Title: Rat liver metabolites at mid-pregnancy (day 11-13) compared with nulliparous liver

In rats the maternal liver enlarges during pregnancy to meet rising metabolic demand. Liver from female rats at pregnancy day 11-13 was compared with liver from rats that had never been pregnant. Polar metabolites were measured by reversed-phase LC-MS in negative ion mode.

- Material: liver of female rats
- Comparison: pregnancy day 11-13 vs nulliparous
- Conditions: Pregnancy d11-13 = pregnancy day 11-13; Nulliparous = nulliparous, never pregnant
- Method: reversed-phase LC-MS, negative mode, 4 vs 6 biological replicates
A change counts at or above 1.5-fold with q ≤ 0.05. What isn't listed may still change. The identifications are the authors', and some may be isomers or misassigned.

Of 38 compounds compared, 7 were higher and none lower in “Pregnancy d11-13” than in “Nulliparous”.

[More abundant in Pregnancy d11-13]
metabolite	fold change	q
ADP	1.9x	0.04
Erythrose 4-phosphate	1.7x	0.05
6-Phosphogluconolactone	1.7x	0.05
Sedoheptulose 7-phosphate	1.7x	0.05
N-Methylethanolamine phosphate	1.7x	0.05
Glucose 6-phosphate	1.6x	0.05
Fructose 1,6-bisphosphate	1.6x	0.04

Sugar phosphates of glycolysis and the pentose phosphate pathway are higher in mid-pregnancy: glucose 6-phosphate, fructose 1,6-bisphosphate, 6-phosphogluconolactone, erythrose 4-phosphate and sedoheptulose 7-phosphate. These intermediates and ADP are sensitive to the time between death and freezing.